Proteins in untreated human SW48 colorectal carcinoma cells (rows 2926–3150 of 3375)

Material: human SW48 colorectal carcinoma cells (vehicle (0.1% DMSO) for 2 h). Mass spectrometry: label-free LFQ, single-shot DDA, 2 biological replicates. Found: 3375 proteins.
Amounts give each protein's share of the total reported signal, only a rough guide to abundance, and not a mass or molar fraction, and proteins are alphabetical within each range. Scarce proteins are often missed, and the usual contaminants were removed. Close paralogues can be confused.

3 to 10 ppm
Gene	Name
AAGAB	Alpha- and gamma-adaptin-binding protein p34
AAR2	Protein AAR2 homolog
ABT1	Activator of basal transcription 1
ACTR10	Actin-related protein 10
ACTR3B	Actin-related protein 3B
ADAM9	Disintegrin and metalloproteinase domain-containing protein 9
ADGRE5	Adhesion G protein-coupled receptor E5
AGA	N(4)-(beta-N-acetylglucosaminyl)-L-asparaginase
AGMAT	Guanidino acid hydrolase, mitochondrial
ALG2	Alpha-1,3/1,6-mannosyltransferase ALG2
ALKBH4	Alpha-ketoglutarate-dependent dioxygenase alkB homolog 4
ANKRD39	Ankyrin repeat domain-containing protein 39
AP1G2	AP-1 complex subunit gamma-like 2
ARAP1	Arf-GAP with Rho-GAP domain, ANK repeat and PH domain-containing protein 1
ARFGEF2	Brefeldin A-inhibited guanine nucleotide-exchange protein 2
ARID2	AT-rich interactive domain-containing protein 2
ARIH2	E3 ubiquitin-protein ligase ARIH2
ARL2	ADP-ribosylation factor-like protein 2
ARL2BP	ADP-ribosylation factor-like protein 2-binding protein
ASCC1	Activating signal cointegrator 1 complex subunit 1
ASCC2	Activating signal cointegrator 1 complex subunit 2
ATG4B	Cysteine protease ATG4B
ATG5	Autophagy protein 5
ATP13A1	Endoplasmic reticulum transmembrane helix translocase
ATRX	Transcriptional regulator ATRX
BAMBI	BMP and activin membrane-bound inhibitor homolog
CACTIN	Splicing factor Cactin
CAPN7	Calpain-7
CASC3	Protein CASC3
CBR4	3-oxoacyl-[acyl-carrier-protein] reductase
CCDC50	Coiled-coil domain-containing protein 50
CD276	CD276 antigen
CDC27	Cell division cycle protein 27 homolog
CDK12	Cyclin-dependent kinase 12
CDK4	Cyclin-dependent kinase 4
CDK7	Cyclin-dependent kinase 7
CGN	Cingulin
CIZ1	Cip1-interacting zinc finger protein
CNOT3	CCR4-NOT transcription complex subunit 3
COG4	Conserved oligomeric Golgi complex subunit 4
COIL	Coilin
COL3A1	Collagen alpha-1(III) chain
COMMD9	COMM domain-containing protein 9
CREB1	Cyclic AMP-responsive element-binding protein 1
CROT	Peroxisomal carnitine O-octanoyltransferase
CRYZL1	Quinone oxidoreductase-like protein 1
CTDP1	RNA polymerase II subunit A C-terminal domain phosphatase
CWC22	Pre-mRNA-splicing factor CWC22 homolog
DAGLB	Diacylglycerol lipase-beta
DAXX	Death domain-associated protein 6
DDX52	Probable ATP-dependent RNA helicase DDX52
DIAPH2	Protein diaphanous homolog 2
DNAJB6	DnaJ homolog subfamily B member 6
DNAJC17	DnaJ homolog subfamily C member 17
DTD1	D-aminoacyl-tRNA deacylase 1
EDC3	Enhancer of mRNA-decapping protein 3
EEFSEC	Selenocysteine-specific elongation factor
EIF2D	Eukaryotic translation initiation factor 2D
ELMO3	Engulfment and cell motility protein 3
EML3	Echinoderm microtubule-associated protein-like 3
EPHB4	Ephrin type-B receptor 4
EPN1	Epsin-1
EPS15	Epidermal growth factor receptor substrate 15
ERAL1	GTPase Era, mitochondrial
ERLEC1	Endoplasmic reticulum lectin 1
EXD2	Exonuclease 3'-5' domain-containing protein 2
FAHD1	Oxaloacetate tautomerase FAHD1, mitochondrial
FASTKD2	FAST kinase domain-containing protein 2, mitochondrial
FER	Tyrosine-protein kinase Fer
FNBP4	Formin-binding protein 4
FRG1	Protein FRG1
GALNT2	Polypeptide N-acetylgalactosaminyltransferase 2
GCC2	GRIP and coiled-coil domain-containing protein 2
GCHFR	GTP cyclohydrolase 1 feedback regulatory protein
GID8	Glucose-induced degradation protein 8 homolog
GINS1	DNA replication complex GINS protein PSF1
GLMN	Glomulin
GRPEL2	GrpE protein homolog 2, mitochondrial
GTF2H2C/GTF2H2	General transcription factor IIH subunit 2-like protein
GTPBP6	Putative GTP-binding protein 6
GUK1	Guanylate kinase
HDHD2	Haloacid dehalogenase-like hydrolase domain-containing protein 2
HERC2	E3 ubiquitin-protein ligase HERC2
HMCES	Abasic site processing protein HMCES
HMGCS1	Hydroxymethylglutaryl-CoA synthase, cytoplasmic
IKBKG	NF-kappa-B essential modulator
IPO8	Importin-8
ISY1	Pre-mRNA-splicing factor ISY1 homolog
KDM2A	Lysine-specific demethylase 2A
KEAP1	Kelch-like ECH-associated protein 1
KLC3	Kinesin light chain 3
KLK6	Kallikrein-6
KNTC1	Kinetochore-associated protein 1
LAMC1	Laminin subunit gamma-1
LRP1	Prolow-density lipoprotein receptor-related protein 1
LRRFIP2	Leucine-rich repeat flightless-interacting protein 2
LSM1	U6 snRNA-associated Sm-like protein LSm1
MAP1S	Microtubule-associated protein 1S
MAP2K6	Dual specificity mitogen-activated protein kinase kinase 6
MARCKS	Myristoylated alanine-rich C-kinase substrate
MARK2	Serine/threonine-protein kinase MARK2
MAVS	Mitochondrial antiviral-signaling protein
MAZ	Myc-associated zinc finger protein
MBOAT7	Membrane-bound acylglycerophosphatidylinositol O-acyltransferase MBOAT7
MDN1	Midasin
MED1	Mediator of RNA polymerase II transcription subunit 1
MED25	Mediator of RNA polymerase II transcription subunit 25
MED29	Mediator of RNA polymerase II transcription subunit 29
METTL16	RNA N(6)-adenosine-methyltransferase METTL16
METTL26	Methyltransferase-like 26
METTL2B/METTL2A	tRNA N(3)-cytidine methyltransferase METTL2B
MKI67	Proliferation marker protein Ki-67
MRE11	Double-strand break repair protein MRE11
MRPL49	Large ribosomal subunit protein mL49
MRPL53	Large ribosomal subunit protein mL53
MRPL55	Large ribosomal subunit protein mL55
MRPS11	Small ribosomal subunit protein uS11m
MSX2	Homeobox protein MSX-2
MT1E	Metallothionein-1E
MTHFS	5-formyltetrahydrofolate cyclo-ligase
MTMR1	Phosphatidylinositol-3-phosphate phosphatase MTMR1
MVD	Diphosphomevalonate decarboxylase
MYD88	Myeloid differentiation primary response protein MyD88
NABP2	SOSS complex subunit B1
NCBP3	Nuclear cap-binding protein subunit 3
NCEH1	Neutral cholesterol ester hydrolase 1
NDUFA2	NADH dehydrogenase [ubiquinone] 1 alpha subcomplex subunit 2
NDUFB8	NADH dehydrogenase [ubiquinone] 1 beta subcomplex subunit 8, mitochondrial
NECTIN2	Nectin-2
NELFCD	Negative elongation factor C/D
NFATC2IP	NFATC2-interacting protein
NGDN	Neuroguidin
NISCH	Nischarin
NIT1	Deaminated glutathione amidase
NPC1	NPC intracellular cholesterol transporter 1
NQO2	Ribosyldihydronicotinamide dehydrogenase [quinone]
NRBP1	Nuclear receptor-binding protein
NSDHL	Sterol-4-alpha-carboxylate 3-dehydrogenase, decarboxylating
NUDCD3	NudC domain-containing protein 3
NUDT2	Bis(5'-nucleosyl)-tetraphosphatase [asymmetrical]
NUP43	Nucleoporin Nup43
OPLAH	5-oxoprolinase
ORC5	Origin recognition complex subunit 5
OSBPL9	Oxysterol-binding protein-related protein 9
P4HA2	Prolyl 4-hydroxylase subunit alpha-2
PAK1IP1	p21-activated protein kinase-interacting protein 1
PBRM1	Protein polybromo-1
PCCA	Propionyl-CoA carboxylase alpha chain, mitochondrial
PHRF1	PHD and RING finger domain-containing protein 1
PIK3R4	Phosphoinositide 3-kinase regulatory subunit 4
PLEKHF2	Pleckstrin homology domain-containing family F member 2
PLOD3	Multifunctional procollagen lysine hydroxylase and glycosyltransferase LH3
POGZ	Pogo transposable element with ZNF domain
POLA1	DNA polymerase alpha catalytic subunit
POLR2G	DNA-directed RNA polymerase II subunit RPB7
POU2F1	POU domain, class 2, transcription factor 1
PREB	Guanine nucleotide-exchange factor SEC12
PRIM1	DNA primase small subunit
PRPF39	Pre-mRNA-processing factor 39
PSME4	Proteasome activator complex subunit 4
PSMG3	Proteasome assembly chaperone 3
PTPN1	Tyrosine-protein phosphatase non-receptor type 1
PUM2	Pumilio homolog 2
PXN	Paxillin
QRICH1	Transcriptional regulator QRICH1
RABEP1	Rab GTPase-binding effector protein 1
RABGAP1	Rab GTPase-activating protein 1
RALBP1	RalA-binding protein 1
RBFOX2/RBFOX1	RNA binding protein fox-1 homolog 2
REEP5	Receptor expression-enhancing protein 5
RHOF	Rho-related GTP-binding protein RhoF
RMDN1	Regulator of microtubule dynamics protein 1
RPRD1A	Regulation of nuclear pre-mRNA domain-containing protein 1A
RPS6KA4	Ribosomal protein S6 kinase alpha-4
RRP7A	Ribosomal RNA-processing protein 7 homolog A
RTKN	Rhotekin
RUNX2/RUNX3	Runt-related transcription factor 2
SAAL1	Protein SAAL1
SBNO1	Protein strawberry notch homolog 1
SCAF4	SR-related and CTD-associated factor 4
SGPL1	Sphingosine-1-phosphate lyase 1
SGPP1	Sphingosine-1-phosphate phosphatase 1
SHROOM3	Protein Shroom3
SLC16A3	Monocarboxylate transporter 4
SRC	Proto-oncogene tyrosine-protein kinase Src
SRFBP1	Serum response factor-binding protein 1
STEAP3	Metalloreductase STEAP3
STRIP1	Striatin-interacting protein 1
SUPT4H1	Transcription elongation factor SPT4
SUZ12	Polycomb protein SUZ12
TBCC	Tubulin-specific chaperone C
TBPL1	TATA box-binding protein-like 1
TCAF1	TRPM8 channel-associated factor 1
TERF2	Telomeric repeat-binding factor 2
TEX264	Testis-expressed protein 264
TGOLN2	Trans-Golgi network integral membrane protein 2
THAP11	THAP domain-containing protein 11
THAP12	52 kDa repressor of the inhibitor of the protein kinase
THEM4	Acyl-coenzyme A thioesterase THEM4
THG1L	Probable tRNA(His) guanylyltransferase
THOC7	THO complex subunit 7
TMEM209	Transmembrane protein 209
TP53RK	EKC/KEOPS complex subunit TP53RK
TRIM24	Transcription intermediary factor 1-alpha
TRIM56	E3 ubiquitin-protein ligase TRIM56
TRIOBP	TRIO and F-actin-binding protein
TRIP4	Activating signal cointegrator 1
TTC19	Tetratricopeptide repeat protein 19, mitochondrial
TTC4	Tetratricopeptide repeat protein 4
TUBGCP3	Gamma-tubulin complex component 3
UBR1	E3 ubiquitin-protein ligase UBR1
USP36	Ubiquitin carboxyl-terminal hydrolase 36
USP8	Ubiquitin carboxyl-terminal hydrolase 8
UTP20	Small subunit processome component 20 homolog
VAMP7	Vesicle-associated membrane protein 7
VPS50	Syndetin
WASHC5	WASH complex subunit 5
WIPF2	WAS/WASL-interacting protein family member 2
YIPF6	Protein YIPF6
YME1L1	ATP-dependent zinc metalloprotease YME1L1
YRDC	Threonylcarbamoyl-AMP synthase
YTHDF1	YTH domain-containing family protein 1
ZMYM3	Zinc finger MYM-type protein 3
ZNF316	Zinc finger protein 316
ZNF787	Zinc finger protein 787